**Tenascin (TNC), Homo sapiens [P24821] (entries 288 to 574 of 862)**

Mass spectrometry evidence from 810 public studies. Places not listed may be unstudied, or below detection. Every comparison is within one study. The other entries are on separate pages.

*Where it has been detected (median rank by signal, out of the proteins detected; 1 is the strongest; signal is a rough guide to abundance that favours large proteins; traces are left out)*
  heart; rank 1300 of 4200 (3 studies, 390 to 2600)
  trigeminal ganglion; rank 990 of 2300 (1 study)
  ileal surface epithelium; rank 680 of 1100 (1 study)
  SW620 cells; rank 1700 of 7000 (2 studies, 1200 to 2300)
  articular chondrocytes; rank 1300 of 4000 (2 studies, 54 to 2600)
  pelvis bone marrow; rank 1600 of 5500 (1 study)
  MelJuSo cells; rank 1700 of 6700 (1 study)
  pancreatic β-like cell spheroids; rank 1000 of 2400 (1 study)
  adrenal medulla; rank 1000 of 2400 (1 study)
  cardiac fibroblasts; rank 1300 of 3900 (1 study)
  NIH:OVCAR-3 cells; rank 1500 of 4900 (1 study)
  brown adipocytes; rank 1200 of 3100 (1 study)
  endometrium; rank 1400 of 4000 (1 study)
  parietal cortex; rank 1300 of 3700 (1 study)
  perirhinal cortex; rank 1500 of 4900 (1 study)
  HBEC3-KT cells; rank 1500 of 4600 (1 study)
  Merkel cell carcinoma xenograft tumor (Homo sapiens with Mus musculus); rank 2300 of 11000 (1 study)
  epithelial cells; rank 1200 of 2900 (1 study)
  RD cells (Homo sapiens with Enterovirus A71); rank 1100 of 2600 (1 study)
  dorsolateral prefrontal cortex; rank 1200 of 2800 (1 study)
  NCI-H1650 cells; rank 1300 of 3300 (1 study)
  hESC-derived organoids; rank 1900 of 7200 (1 study)
  hTERT-BJ-5ta fibroblasts; rank 1100 of 2300 (1 study)
  nasal secretions; rank 880 of 1400 (1 study)
  adipocytes; rank 1400 of 3700 (2 studies, 860 to 2000)
  MFM223 and MDA-MB-231 cells; rank 2000 of 6900 (1 study)
  hCMEC/D3 cells; rank 1300 of 3200 (1 study)
  medulla oblongata; rank 1300 of 2900 (1 study)
  occipital cortex; rank 1500 of 3800 (1 study)
  RH36 cells; rank 1600 of 4300 (1 study)
  DU145 cells; rank 1900 of 6200 (2 studies, 770 to 3000)
  BT-549 cells; rank 2000 of 7000 (3 studies, 180 to 2700)
  brainstem; rank 1500 of 4000 (1 study)
  small airway; rank 1200 of 2600 (1 study)
  HGEK-16 gingival keratinocytes (Homo sapiens with Aggregatibacter aphrophilus with Aggregatibacter actinomycetemcomitans); rank 1400 of 3300 (1 study)
  HGEK-16 gingival keratinocytes (Homo sapiens with Aggregatibacter actinomycetemcomitans); rank 1400 of 3300 (1 study)
  HGEK-16 gingival keratinocytes (Homo sapiens with Aggregatibacter aphrophilus); rank 1400 of 3300 (1 study)
  KYSE-270 cells; rank 2200 of 8300 (1 study)
  HGEK-16 gingival keratinocytes; rank 1400 of 3100 (1 study)
  brainstem organoids; rank 1400 of 3000 (1 study)
  proximal colon; rank 1000 of 1600 (1 study)
  liver; rank 1800 of 4800 (18 studies, middle half 980 to 2100)
  glioma stem cells; rank 2400 of 8500 (2 studies, 620 to 4200)
  1321N1 cells; rank 2700 of 11000 (1 study)
  sperm; rank 2000 of 5600 (2 studies, 1100 to 2800)
  Capan-2 cells; rank 1300 of 2400 (1 study)
  valve interstitial cells; rank 2300 of 7600 (1 study)
  OVCAR-8 cells; rank 2100 of 6600 (1 study)
  iPSC-derived cardiomyocytes; rank 2100 of 6300 (4 studies, 360 to 6600)
  VM-Cub-1 cells; rank 1300 of 2400 (1 study)
  coronary artery smooth muscle cells; rank 1600 of 3600 (2 studies, 710 to 2500)
  vertebra bone marrow; rank 2000 of 5400 (1 study)
  RD cells; rank 2400 of 7700 (2 studies, 1100 to 3700)
  Hs 578T cells; rank 2100 of 5800 (1 study)
  MDA-MB-231 cells; rank 2000 of 5100 (9 studies, middle half 880 to 4900)
  Ishikawa cells; rank 2300 of 6800 (1 study)
  MDA-MB-435 cells; rank 1300 of 2000 (1 study)
  LN-229 cells; rank 1300 of 2000 (2 studies, 740 to 1800)
  H441 cells; rank 2500 of 7700 (2 studies, 710 to 4300)
  visceral adipose tissue; rank 1400 of 2500 (1 study)
  esophageal epithelium; rank 1500 of 2500 (1 study)
  mesenchymal stem cells; rank 2400 of 6900 (2 studies, 870 to 4000)
  adipose-derived stem cells; rank 1700 of 3100 (1 study)
  Huh7 xenograft tumor (Homo sapiens with Mus musculus); rank 2000 of 4400 (1 study)
  left ventricle myocardium; rank 1600 of 2800 (1 study)
  WPMY-1 cells; rank 1700 of 3100 (1 study)
  left ventricle; rank 2200 of 5300 (4 studies, 770 to 3000)
  NCH82 cells; rank 1600 of 2600 (1 study)
  JSQ-3 cells; rank 1800 of 3300 (1 study)
  OVSAHO cells; rank 2200 of 5000 (1 study)
  SW1710 cells; rank 1600 of 2500 (1 study)
  placenta barrier model; rank 2600 of 7000 (1 study)
  A375 cells; rank 2500 of 6100 (11 studies, middle half 810 to 2800)
  skin organoid epidermis; rank 2700 of 7100 (1 study)
  differentiated neural progenitor cells; rank 2400 of 5900 (1 study)
  myocardium; rank 2500 of 6000 (1 study)
  interventricular septum; rank 2400 of 5400 (1 study)
  thrombus; rank 1500 of 2300 (1 study)
  prostate cancer cells; rank 2200 of 4500 (2 studies, 970 to 3400)
  iPSC-derived endothelial cells; rank 2600 of 6700 (1 study)
  Hep3B2.1-7 cells; rank 2600 of 6600 (1 study)
  AsPC-1 cells; rank 2700 of 6700 (1 study)
  iPSC-derived neurons; rank 2400 of 5400 (2 studies, 2100 to 2700)
  iPSC-derived midbrain progenitor cells; rank 2700 of 6700 (1 study)
  IMR-90 cells; rank 2900 of 7500 (1 study)
  exocrine pancreas; rank 2900 of 6700 (1 study)
  NCI-H1975 cells; rank 2600 of 5500 (2 studies, 180 to 5000)
  HCT116 cells; rank 3500 of 9900 (2 studies, 2200 to 4800)
  MCF10A cells; rank 3000 of 7400 (3 studies, 860 to 4900)
  hepatocyte-like cells; rank 2000 of 3300 (1 study)
  NT2-D1 cells; rank 2500 of 4800 (1 study)
  middle temporal gyrus; rank 2100 of 3200 (1 study)
  JHOC-5 cells; rank 3100 of 6900 (2 studies, 2900 to 3200)
  HPNE cells; rank 2700 of 4900 (1 study)
  SK-MEL-147 cells; rank 3400 of 8000 (1 study)
  induced pluripotent stem cells; rank 3400 of 7800 (5 studies, 2300 to 4600)
  sensorimotor cortex; rank 2200 of 3200 (1 study)
  neuroepithelial stem cells; rank 2200 of 3200 (1 study)
  iPSC-derived midbrain dopaminergic neurons; rank 3200 of 6800 (2 studies, 1600 to 4900)
  limbal epithelial stem cells; rank 2500 of 4100 (1 study)
  pancreatic islets; rank 3300 of 6900 (1 study)
  myotubes; rank 2800 of 4800 (1 study)
  left atrium; rank 2900 of 5300 (1 study)
  SiHa cells (Homo sapiens with Human papillomavirus type 16); rank 2600 of 3900 (1 study)
  PSN1 cells; rank 3900 of 8900 (1 study)
  CaOV3 cells; rank 3000 of 5000 (1 study)
  temporal cortex; rank 2800 of 4300 (1 study)
  ES-2 cells; rank 3000 of 4800 (1 study)
  EBC-1 cells; rank 3100 of 5000 (2 studies, 2000 to 4200)
  iPSC-derived dopaminergic neurons; rank 4100 of 8800 (1 study)
  transplanted colon organoids; rank 3000 of 4700 (1 study)
  telencephalic organoids; rank 3500 of 5900 (1 study)
  MDA-MB-468 cells; rank 4800 of 11000 (1 study)
  jejunal enterocytes; rank 3700 of 6200 (1 study)
  Huh7 cells; rank 4900 of 10000 (2 studies, 4800 to 5000)
  NB1 cells; rank 4500 of 8300 (2 studies, 3100 to 5900)
  GP2d cells; rank 3800 of 6200 (1 study)
  PC-3 cells; rank 4000 of 6500 (2 studies, 2000 to 5900)
  LGG275 astrocytoma cells; rank 3600 of 5300 (1 study)
  cultured adipocytes; rank 3900 of 6000 (1 study)
  colon goblet cells; rank 4100 of 6800 (1 study)
  HEK293 cells; rank 4600 of 8200 (7 studies, 1700 to 6900)
  COR-L24 cells; rank 4700 of 8500 (1 study)
  hepatic stellate cells; rank 4200 of 6400 (1 study)
  Mast97 cells; rank 4900 of 8700 (1 study)
  prostate cancer organoids; rank 4500 of 7100 (1 study)
  LS180 cells; rank 5900 of 11000 (1 study)
  KM12SM cells; rank 4600 of 6700 (1 study)
  U2OS cells; rank 5000 of 7800 (6 studies, 3000 to 5500)
  LPS141 cells; rank 5300 of 8200 (1 study)
  HepG2 cells; rank 5300 of 8100 (2 studies, 4200 to 6400)
  gastric cancer cell lines; rank 5200 of 7500 (1 study)
  colon organoids; rank 5200 of 7500 (1 study)

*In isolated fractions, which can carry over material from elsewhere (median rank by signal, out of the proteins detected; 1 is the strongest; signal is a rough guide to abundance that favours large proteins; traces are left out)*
  U251 cells, culture medium; rank 1 of 200 (1 study)
  YTS-1 cells, extracellular vesicles; rank 2 of 410 (1 study)
  lung fibroblasts, extracellular matrix; rank 4 of 850 (1 study)
  HS-5 cells, culture medium; rank 6 of 1900 (1 study)
  NCI-H358 cells in decellularized lung scaffold, extracellular matrix extract (Homo sapiens with Rattus norvegicus); rank 13 of 3000 (1 study)
  colorectal cancer cell lines, culture medium; rank 18 of 4100 (1 study)
  LN-229 cells, culture medium; rank 4 of 200 (1 study)
  dermal fibroblasts, extracellular matrix; rank 12 of 1400 (1 study)
  vascular smooth muscle cells, extracellular matrix; rank 8 of 480 (1 study)
  trophectoderm stem cells, cell surface; rank 13 of 1000 (1 study)
  blood vessel organoids, secretome; rank 10 of 510 (1 study)
  iPSC-derived astrocytes, extracellular vesicles (Homo sapiens with JC polyomavirus); rank 27 of 3600 (1 study)
  PC-3 cells, extracellular vesicles; rank 12 of 670 (1 study)
  endometrial stromal cells, culture medium; rank 12 of 620 (1 study)
  LAPC-4 cells, extracellular vesicles; rank 39 of 5600 (1 study)
  bronchial epithelial cells, mucus; rank 33 of 4000 (1 study)
  iPSC-derived astrocytes, extracellular vesicles; rank 32 of 3600 (1 study)
  IMR-90 cells, lysosomes; rank 20 of 1300 (1 study)
  MDA-MB-231 cells, culture medium; rank 29 of 2700 (3 studies, 17 to 420)
  brain microvascular endothelial cells, extracellular vesicles; rank 24 of 1500 (1 study)
  fibroblasts, organelles (Homo sapiens with Murine respirovirus); rank 50 of 6700 (1 study)
  breast, extracellular matrix; rank 15 of 540 (1 study)
  Expi293F cells, extracellular vesicles; rank 35 of 2900 (1 study)
  brain microvascular endothelial cells, extracellular vesicles (Homo sapiens with Escherichia coli); rank 23 of 1200 (1 study)
  SW1573 cells, culture medium; rank 21 of 970 (1 study)
  16HBE14o- cells, microvesicles; rank 42 of 3800 (1 study)
  iPSC-derived astrocytes, culture medium; rank 40 of 3100 (1 study)
  aortic valve, core matrisome extract; rank 21 of 740 (1 study)
  fibroblasts, organelles; rank 64 of 6700 (1 study)
  iPSC-derived cardiac fibroblast matrix, decellularized extracellular matrix; rank 60 of 5700 (1 study)
  lung cancer cell lines, culture medium; rank 55 of 4100 (1 study)
  PANC-1 cells, extracellular vesicles; rank 44 of 2500 (1 study)
  adipocytes, culture medium; rank 36 of 1600 (1 study)
  cerebral organoids, extracellular vesicles; rank 39 of 1300 (1 study)
  nasal epithelial cells, mucus; rank 70 of 4000 (1 study)
  adipose-derived mesenchymal stromal cells, culture medium; rank 69 of 3700 (2 studies, 36 to 100)
  glioblastoma cells, culture medium; rank 56 of 2300 (2 studies, 20 to 91)
  MDA-MB-231 cells, extracellular vesicles; rank 52 of 1800 (4 studies, 18 to 360)
  UM-UC-3 cells, extracellular matrix; rank 34 of 650 (1 study)
  palmar fascia, culture medium; rank 16 of 140 (1 study)
  HEp3 xenograft tumor, extracellular matrix (Homo sapiens with Mus musculus); rank 20 of 180 (1 study)
  dermal fibroblasts, culture medium; rank 57 of 1500 (2 studies, 43 to 71)
  cancer-associated fibroblasts, culture medium; rank 96 of 4100 (1 study)
  dermis, salt-extractable matrix; rank 38 of 640 (1 study)
  medulloblastoma cell lines, extracellular vesicles; rank 22 of 180 (1 study)
  bronchial epithelial cells, apical secretome; rank 37 of 500 (1 study)
  MRC-5 cells, extracellular vesicles; rank 48 of 860 (2 studies, 17 to 80)
  LN-308 cells, culture medium; rank 55 of 1100 (1 study)
  bone marrow mesenchymal stem cells, culture medium; rank 50 of 870 (1 study)
  IGR37 cells, insoluble secretome fraction; rank 36 of 420 (1 study)
  glioma cells, extracellular vesicles; rank 56 of 980 (1 study)
  keratinocytes, integrin adhesion complexes; rank 71 of 1500 (1 study)
  palmar fascia, decellularized extracellular matrix; rank 39 of 430 (1 study)
  dental pulp stem cells, culture medium; rank 91 of 2300 (1 study)
  atherosclerotic plaque, culture medium; rank 42 of 470 (1 study)
  NCI-H358 tumoroids, extracellular matrix extract; rank 100 of 2500 (1 study)
  podocytes, integrin adhesion complexes; rank 39 of 280 (1 study)
  ASC52telo cells, extracellular vesicles; rank 140 of 3700 (1 study)
  MDA-MB-468 cells, culture medium; rank 120 of 2400 (1 study)
  frontal cortex, sarkosyl-insoluble fraction; rank 69 of 720 (1 study)
  breast fibroblasts, extracellular vesicles; rank 91 of 1100 (1 study)
  fibroblasts, nucleus (Homo sapiens with Murine respirovirus); rank 230 of 6600 (1 study)
  spinal microtissues, culture medium; rank 83 of 830 (1 study)
  bone marrow mesenchymal stromal cells, culture medium; rank 130 of 1900 (1 study)
  H1975 cells, culture medium; rank 100 of 1200 (1 study)
  lung, extracellular matrix; rank 55 of 320 (1 study)
  iPSC-derived cardiomyocytes, culture medium; rank 120 of 1500 (1 study)
  fibroblasts, nucleus; rank 250 of 6600 (1 study)
  adipose-derived stem cells, culture medium; rank 86 of 700 (1 study)
  IMR-90 cells, culture medium; rank 54 of 270 (1 study)
  iPSC-derived motor neurons, synaptosomes; rank 200 of 3300 (1 study)
  16HBE14o- cells, microvesicles (Homo sapiens with Mycobacteroides abscessus); rank 230 of 4500 (1 study)
  WI-26 fibroblasts, culture medium; rank 150 of 2000 (1 study)
  RPE1 cells, DNA-protein cross-links; rank 160 of 2200 (1 study)
  mesenchymal stromal cells, extracellular vesicles; rank 170 of 2200 (1 study)
  HPDE6-C7 cells, cell-derived extracellular matrix; rank 86 of 570 (1 study)
  placenta, extracellular matrix; rank 120 of 1100 (1 study)
  omentum, extracellular matrix; rank 99 of 730 (1 study)
  HFFF-TERT fibroblasts, cell surface; rank 160 of 1900 (2 studies, 100 to 220)
  fibroblasts, culture medium; rank 120 of 970 (2 studies)
  osteochondral explant culture medium, culture medium; rank 82 of 450 (1 study)
  stem cells from human exfoliated deciduous teeth, culture medium; rank 180 of 2100 (1 study)
  pancreatic cancer cell lines, culture medium; rank 260 of 4100 (1 study)
  brain tumor, extracellular matrix; rank 74 of 340 (1 study)
  endometrial tumor, extracellular vesicles; rank 120 of 900 (1 study)
  keratinocytes, culture medium; rank 160 of 1400 (2 studies, 39 to 280)
  engineered vascular tissue, ECM-enriched extract (guanidine); rank 380 of 7800 (1 study)
  cerebral cortex, synaptoneurosomes; rank 320 of 5400 (1 study)
  3D bone model, culture medium; rank 210 of 2300 (1 study)
  HEK293 cells, culture medium; rank 200 of 1900 (2 studies, 17 to 370)
  vascular smooth muscle cells, extracellular vesicles; rank 290 of 3900 (1 study)
  J82 cells, extracellular matrix; rank 98 of 430 (1 study)
  Brodmann area 39 cortex, sarkosyl-insoluble fraction; rank 170 of 1200 (1 study)
  lung, insoluble fraction; rank 180 of 1400 (1 study)
  glioblastoma cells, mitochondria-associated membranes; rank 430 of 7500 (1 study)
  aorta, heparin cation exchange peak; rank 220 of 1900 (1 study)
  white matter, extracellular vesicles; rank 300 of 3500 (1 study)
  angular gyrus, sarkosyl-insoluble fraction; rank 450 of 7500 (1 study)
  SK-MEL-147 cells, extracellular vesicles; rank 120 of 500 (1 study)
  amniotic fluid, depleted of abundant proteins (Homo sapiens with Human cytomegalovirus); rank 160 of 960 (1 study)
  blood serum, depleted of abundant proteins; rank 180 of 1100 (2 studies, 160 to 200)
  carotid atherosclerotic plaque, extracellular vesicles; rank 170 of 980 (2 studies, 160 to 190)
  cardiac progenitor cells, extracellular vesicles; rank 170 of 960 (2 studies, 110 to 240)
  OE21 cells, culture medium; rank 200 of 1200 (1 study)
  hippocampus, RIPA buffer extract; rank 380 of 4200 (1 study)
  trophectoderm stem cells, extracellular vesicles; rank 280 of 2300 (1 study)
  blood plasma, extracellular vesicles; rank 200 of 1200 (4 studies, 38 to 680)
  metastatic melanoma tissue, extracellular vesicles; rank 460 of 6000 (1 study)
  HBEC34-KT cells, culture medium; rank 230 of 1400 (1 study)
  foreskin fibroblasts, nucleus; rank 410 of 4500 (1 study)
  PANC-1 cells, culture medium; rank 220 of 1200 (1 study)
  N/TERT keratinocytes, cell surface; rank 350 of 2800 (1 study)
  mesenchymal stem cells, culture medium; rank 210 of 950 (1 study)
  T24 cells, extracellular matrix; rank 200 of 880 (1 study)
  HNSCC cell lines, culture medium; rank 380 of 3000 (1 study)
  aorta, whole extract; rank 260 of 1200 (1 study)
  blood, depleted of abundant proteins; rank 200 of 710 (1 study)
  HPDE cells, culture medium; rank 330 of 2000 (1 study)
  aorta, anion exchange late peak; rank 260 of 1200 (1 study)
  aorta, anion exchange early peak; rank 260 of 1200 (1 study)
  fibroblasts, mitochondria; rank 380 of 2300 (1 study)
  hippocampus, lysis buffer extract; rank 510 of 4300 (1 study)
  HF-TERT fibroblasts, cell surface (Homo sapiens with human cytomegalovirus); rank 330 of 1700 (1 study)
  HEK293T cells, culture medium; rank 320 of 1600 (1 study)
  HEK293T cells, extracellular vesicles; rank 520 of 4200 (1 study)
  induced pluripotent stem cells, culture medium; rank 330 of 1600 (1 study)
  blood plasma, depleted of abundant proteins; rank 270 of 1000 (8 studies, middle half 230 to 320)
  circulating angiogenic cells, culture medium; rank 290 of 1100 (1 study)
  cerebral cortex, microvessels; rank 710 of 6100 (1 study)
  amniotic fluid, extracellular vesicles; rank 550 of 3400 (2 studies, 470 to 630)
  foreskin fibroblasts, cytoplasm; rank 830 of 5900 (1 study)
  angular gyrus, Sarkosyl-soluble fraction; rank 700 of 4000 (1 study)
  engineered vascular tissue, soluble extract; rank 1100 of 8100 (1 study)
  spinal cord, synaptoneurosomes; rank 920 of 5500 (1 study)
  fibroblasts, cytosol (Homo sapiens with Murine respirovirus); rank 1000 of 5900 (1 study)
  LS1034 cells, culture medium; rank 990 of 5700 (1 study)
  retina, lysis buffer extract; rank 910 of 4400 (1 study)
  KM12L4a cells, culture medium; rank 760 of 2700 (1 study)
  liver, low-speed pellet; rank 890 of 3600 (1 study)
  MOLM-14 cells, extracellular vesicles; rank 820 of 2800 (1 study)
  IMR-90 cells, insoluble fraction; rank 1800 of 7300 (1 study)

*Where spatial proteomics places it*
  mitochondrion (UniProt gives secreted and extracellular space); NCI-H1975 cells
  endoplasmic reticulum (UniProt gives secreted and extracellular space); MRC-5 cells

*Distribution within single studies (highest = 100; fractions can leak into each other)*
  thyroid cancer cells 100, central nervous system cancer cell lines 91, skin cancer cell lines 25, upper aerodigestive tract cancer cell lines 23, down to haematopoietic and lymphoid cancer cell lines 4
  HCC1187 cells 100, HCC70 cells 20, BT-549 cells 14, HCC1954 cells 14, down to MCF7 cells 8
  MDA-MB-157 cells 100, HCC38 cells 71, SUM149PT cells 65, HCC1143 cells 52, down to CAL-51 cells 18
  MDA-MB-453 cells 100, HCC2157 cells 34, SUM185PE cells 29, HCC1937 cells 24, down to HCC1599 cells 22
  foreskin fibroblasts 100, induced pluripotent stem cells 6, embryoid bodies 5
  foreskin fibroblasts 100, embryoid bodies 47, embryonic stem cells 19
  foreskin fibroblasts 100, embryoid bodies 29, embryonic stem cells 13
  SU.86.86 cells 100, KYSE-270 cells 50, COR-L24 cells 8, TT cells 1
  spinal cord 100, cerebellar cortex 30, cerebellar white matter 28, subplate 20, down to dorsal subventricular zone 3
  fractions of trophectoderm stem cells: extracellular vesicles 100, whole 86, nanovesicles 27
  skull 100, vertebra 46, pelvis 35